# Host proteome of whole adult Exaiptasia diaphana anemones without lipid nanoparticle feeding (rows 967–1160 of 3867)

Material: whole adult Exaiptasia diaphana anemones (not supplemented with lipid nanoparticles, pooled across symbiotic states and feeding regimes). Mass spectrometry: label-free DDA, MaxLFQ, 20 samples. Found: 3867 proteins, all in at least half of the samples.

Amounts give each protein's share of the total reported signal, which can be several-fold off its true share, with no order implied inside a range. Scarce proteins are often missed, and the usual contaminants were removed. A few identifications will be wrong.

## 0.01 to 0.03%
Laminin subunit beta-2, partial (KXJ04665.1); T-complex protein 1 subunit eta, partial (KXJ05243.1); putative D-lactate dehydrogenase, mitochondrial (KXJ05599.1); Testin, partial (KXJ05766.1); Programmed cell death 6-interacting protein, partial (KXJ05841.1); Transmembrane emp24 domain-containing protein 7 (KXJ06049.1); Heterogeneous nuclear ribonucleoprotein A1-like 2 (KXJ07047.1); Branched-chain-amino-acid aminotransferase (KXJ07673.1); 40S ribosomal protein S11 (KXJ07959.1); hypothetical protein AC249_AIPGENE596 (KXJ07975.1); Ribosome-binding protein 1 (KXJ08171.1); Nicotinamide N-methyltransferase (KXJ08481.1); Phosphatidylethanolamine-binding protein-like R644 (KXJ08556.1); L-threonine dehydratase catabolic TdcB (KXJ08609.1); Carbonic anhydrase 2 (KXJ08873.1).
Ganglioside GM2 activator (KXJ08899.1); putative tyrosinase-like protein tyr-1 (KXJ09191.1); Collagen alpha-1(VII) chain (KXJ09374.1); Lipoxygenase-likey domain-containing protein 1 (KXJ09696.1); cAMP-dependent protein kinase type I-alpha regulatory subunit (KXJ09889.1); Homer protein-like 2 (KXJ10164.1); putative nascent polypeptide-associated complex subunit alpha-like protein (KXJ10390.1); Methylmalonyl-CoA mutase, mitochondrial (KXJ10392.1); Acylamino-acid-releasing enzyme (KXJ10548.1); Ubiquitin carboxyl-terminal hydrolase 47 (KXJ10744.1); 4-hydroxybutyrate coenzyme A transferase (KXJ11048.1); Mitochondrial import receptor subunit TOM70 (KXJ11106.1); Oxidoreductase HTATIP2 (KXJ11196.1); Apoptosis-inducing factor 3 (KXJ11286.1); Ras GTPase-activating protein-binding protein 1 (KXJ11417.1).
Mitochondrial carrier-like 2 (KXJ11753.1); Cathepsin L (KXJ11863.1); Kunitz-type protease inhibitor 2 (KXJ11883.1); Translocon-associated protein subunit gamma (KXJ12102.1); Cytosolic 10-formyltetrahydrofolate dehydrogenase (KXJ12227.1); Nuclear migration protein nudC (KXJ12255.1); Dynactin subunit 2 (KXJ12452.1); Apoptosis-inducing factor 1, mitochondrial (KXJ12564.1); Ubiquitin carboxyl-terminal hydrolase 14 (KXJ12614.1); Syntaxin-7 (KXJ12622.1); Polyhomeotic-like protein 2 (KXJ12662.1); Glutamate carboxypeptidase 2 (KXJ12750.1); Endothelin-converting enzyme 1 (KXJ12756.1); Peripheral plasma membrane protein CASK (KXJ13073.1); Agrin (KXJ13133.1).
Adipocyte plasma membrane-associated protein (KXJ13377.1); 3-hydroxybutyrate dehydrogenase type 2 (KXJ13491.1); Carboxypeptidase A4 (KXJ13504.1); Interleukin enhancer-binding factor 2-like (KXJ13517.1); Endophilin-A1 (KXJ13643.1); Glutamate carboxypeptidase 2 (KXJ13669.1); Delta-aminolevulinic acid dehydratase (KXJ13834.1); hypothetical protein AC249_AIPGENE18684 (KXJ13935.1); 26S proteasome non-ATPase regulatory subunit 13 (KXJ14016.1); Ras-related protein Rab-32 (KXJ14067.1); hypothetical protein AC249_AIPGENE20197 (KXJ14212.1); putative superoxide dismutase (KXJ14411.1); T-complex protein 1 subunit eta (KXJ14422.1); hypothetical protein AC249_AIPGENE4817 (KXJ14607.1); Proteasome subunit beta type-5 (KXJ14668.1).
hypothetical protein AC249_AIPGENE24452 (KXJ14768.1); ATP-dependent RNA helicase DDX3X (KXJ15058.1); rRNA 2'-O-methyltransferase fibrillarin (KXJ15071.1); T-complex protein 1 subunit epsilon (KXJ15258.1); Small glutamine-rich tetratricopeptide repeat-containing protein beta (KXJ15274.1); Aspartate--tRNA ligase, cytoplasmic (KXJ15324.1); Disintegrin and metalloproteinase domain-containing protein 12 (KXJ15744.1); Leukotriene A-4 hydrolase (KXJ15878.1); Enoyl-CoA hydratase domain-containing protein 2, mitochondrial (KXJ15908.1); Zinc metalloproteinase nas-4 (KXJ15913.1); Vegetative incompatibility protein HET-E-1 (KXJ15964.1); AP-1 complex subunit mu-1 (KXJ16088.1); Inactive pancreatic lipase-related protein 1 (KXJ16091.1); Xanthine dehydrogenase/oxidase (KXJ16092.1); hypothetical protein AC249_AIPGENE6266 (KXJ16097.1).
Programmed cell death protein 6 (KXJ16424.1); Prolyl 4-hydroxylase subunit alpha-1 (KXJ16485.1); Oncoprotein-induced transcript 3 protein (KXJ16636.1); hypothetical protein AC249_AIPGENE5538 (KXJ16775.1); Protein alan shepard (KXJ16975.1); Protein transport protein Sec61 subunit beta (KXJ16992.1); Eukaryotic translation initiation factor 2 subunit 3 (KXJ17064.1); 26S proteasome non-ATPase regulatory subunit 1 (KXJ17283.1); hypothetical protein AC249_AIPGENE23765 (KXJ17379.1); Short-chain collagen C4 (KXJ17602.1); ADP-ribosylation factor 6 (KXJ17640.1); S-crystallin SL11 (KXJ17667.1); Gamma-aminobutyric acid receptor-associated protein-like 2 (KXJ17679.1); Atlastin-2 (KXJ17749.1); hypothetical protein AC249_AIPGENE23808 (KXJ17809.1).
Coatomer subunit alpha (KXJ18033.1); Phenylethanolamine N-methyltransferase (KXJ18119.1); 40S ribosomal protein S12 (KXJ18150.1); Beta-glucuronidase (KXJ18157.1); 26S protease regulatory subunit 4 (KXJ18206.1); Heterochromatin protein 1 (KXJ18593.1); Wiskott-Aldrich syndrome protein family member 3 (KXJ18776.1); 4-hydroxy-2-oxoglutarate aldolase, mitochondrial (KXJ18902.1); 4-coumarate--CoA ligase (KXJ19134.1); Dipeptidyl peptidase 2 (KXJ19214.1); Glycerol-3-phosphate dehydrogenase (KXJ19579.1); Lupus La protein-like (KXJ19611.1); Small nuclear ribonucleoprotein F (KXJ19921.1); hypothetical protein AC249_AIPGENE17946 (KXJ20064.1); Protein SEC13-like (KXJ20086.1).
Coatomer subunit gamma-2 (KXJ20190.1); Copine-3 (KXJ20196.1); Proteasome subunit beta type-7 (KXJ20350.1); Endoplasmic reticulum aminopeptidase 1 (KXJ20434.1); Cysteine synthase (KXJ20775.1); Programmed cell death 6-interacting protein (KXJ20793.1); putative S-adenosylmethionine synthase 4 (KXJ20824.1); putative vacuolar protein sorting-associated protein TDA6 (KXJ20889.1); putative ethanolamine kinase (KXJ20947.1); V-type proton ATPase subunit E (KXJ20994.1); 26S protease regulatory subunit 7 (KXJ21333.1); Isovaleryl-CoA dehydrogenase, mitochondrial (KXJ21400.1); putative phospholipase B-like 2 (KXJ21471.1); Anoctamin-7 (KXJ21560.1); 26S proteasome non-ATPase regulatory subunit 12 (KXJ21702.1).
Transmembrane protease serine 3 (KXJ21732.1); Laminin subunit gamma-1 (KXJ21787.1); Choline transporter-like protein 2 (KXJ21796.1); Valacyclovir hydrolase (KXJ21868.1); Glutathione synthetase (KXJ22127.1); Muscle-specific protein 20 (KXJ22180.1); Vasodilator-stimulated phosphoprotein (KXJ22208.1); hypothetical protein AC249_AIPGENE21168 (KXJ22291.1); hypothetical protein AC249_AIPGENE21139 (KXJ22293.1); Prostaglandin F synthase (KXJ22798.1); Spermine synthase (KXJ22804.1); Hippocalcin-like protein 1 (KXJ22877.1); Cytidine and dCMP deaminase domain-containing protein 1 (KXJ22918.1); Nucleolar protein 56 (KXJ22970.1); MAM and LDL-receptor class A domain-containing protein 1 (KXJ22997.1).
Heme-binding protein 2 (KXJ23003.1); Tetraspanin-11 (KXJ23194.1); hypothetical protein AC249_AIPGENE6176 (KXJ23284.1); Lysosomal alpha-mannosidase (KXJ23287.1); ATP-citrate synthase (KXJ23302.1); Plasminogen (KXJ23473.1); N(4)-(Beta-N-acetylglucosaminyl)-L-asparaginase (KXJ23496.1); Transmembrane protease serine 6 (KXJ23498.1); Plasma kallikrein (KXJ23503.1); Universal stress protein MJ0531 (KXJ23570.1); E3 ubiquitin-protein ligase TRIM56 (KXJ23627.1); Cytoplasmic dynein 1 light intermediate chain 2 (KXJ23784.1); Ubiquitin carboxyl-terminal hydrolase isozyme L3 (KXJ23948.1); Ras-related protein Rab-3 (KXJ24047.1); Short-chain collagen C4 (KXJ24319.1).
Sorting nexin-12 (KXJ24369.1); Sushi, von Willebrand factor type A, EGF and pentraxin domain-containing protein 1 (KXJ24516.1); Amiloride-sensitive amine oxidase [copper-containing] (KXJ24548.1); Amiloride-sensitive amine oxidase [copper-containing] (KXJ24565.1); Small nuclear ribonucleoprotein Sm D2 (KXJ24827.1); Death-associated protein 1 (KXJ25528.1); Heme oxygenase 2 (KXJ25537.1); Granulin (KXJ25541.1); Flavin-containing monooxygenase FMO GS-OX3 (KXJ25606.1); Cytochrome P450 3A24 (KXJ25639.1); 97 kDa heat shock protein (KXJ25827.1); LIM and calponin-likey domains-containing protein 1 (KXJ25872.1); Voltage-dependent calcium channel subunit alpha-2/delta-4 (KXJ25897.1); Endophilin-A1 (KXJ25949.1); Kynurenine formamidase (KXJ26171.1).
putative glycerol kinase 3 (KXJ26194.1); Thioredoxin domain-containing protein 16 (KXJ26251.1); Osteoclast-stimulating factor 1 (KXJ26270.1); Calcium/calmodulin-dependent protein kinase type II alpha chain (KXJ26345.1); CD209 antigen-like protein 2 (KXJ26441.1); Glycine dehydrogenase (decarboxylating), mitochondrial (KXJ26685.1); Neuroendocrine convertase 1 (KXJ26729.1); Apoptosis-inducing factor 2 (KXJ26990.1); Lysosomal alpha-glucosidase (KXJ27165.1); Neurogenic locus notch-like protein 1 (KXJ27192.1); Succinate dehydrogenase [ubiquinone] iron-sulfur subunit, mitochondrial (KXJ27212.1); Transcription factor MafG (KXJ27349.1); Glycine cleavage system H protein, mitochondrial (KXJ27351.1); Septin-7 (KXJ27362.1); Palmitoyl-protein thioesterase 1 (KXJ27515.1).
Muscle M-line assembly protein unc-89 (KXJ27986.1); Serine hydroxymethyltransferase, mitochondrial (KXJ28104.1); Amidase (KXJ28314.1); Integrin beta-PS (KXJ28340.1); Arachidonate 5-lipoxygenase (KXJ28444.1); Anoctamin-8 (KXJ28841.1); Unconventional myosin-XVIIIa (KXJ29091.1); Laminin subunit alpha-4 (KXJ29217.1); Glycine receptor subunit alpha-3 (KXJ29583.1); Carnitine O-acetyltransferase (KXJ29598.1); Universal stress protein Slr1101 (KXJ29699.1); Toxin PsTX-60B (KXJ29928.1); RNA-binding protein Nova-2 (KXJ30018.1); Ribonuclease Oy (KXJ30054.1).